**MGAL_10B092320A – CLIC N-terminal domain-containing protein, Mytilus galloprovincialis**

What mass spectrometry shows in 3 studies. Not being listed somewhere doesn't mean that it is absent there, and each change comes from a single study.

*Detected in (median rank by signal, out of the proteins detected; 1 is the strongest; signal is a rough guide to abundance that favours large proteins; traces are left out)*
• hemocytes	#180 of 1100 (1 study)
• gill	#380 of 3600 (1 study)
• oocytes	#1100 of 2700 (1 study)